**Schizosaccharomyces pombe sti1 – Heat shock protein sti1 homolog**

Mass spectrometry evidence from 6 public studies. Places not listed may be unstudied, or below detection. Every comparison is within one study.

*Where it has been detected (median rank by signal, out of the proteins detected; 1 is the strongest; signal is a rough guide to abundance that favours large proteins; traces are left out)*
* cultured cells	no. 150 of 1800 (4 studies, 18 to 180)

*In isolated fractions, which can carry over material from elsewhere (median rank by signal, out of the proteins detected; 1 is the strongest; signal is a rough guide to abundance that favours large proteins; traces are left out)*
* cultured cells, culture medium	no. 110 of 2800 (1 study)

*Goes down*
* fission yeast p41-nmt1:slp1 cells grown in EMM | thiamine (6 h, slp1 repression) vs 0 h | 1.6× (n=4)
* Schizosaccharomyces pombe whole-cell lysates | phosphate-free medium for 12 h vs before starvation | 1.3×
* Schizosaccharomyces pombe whole-cell lysates | phosphate-free medium for 24 h vs before starvation | 1.5×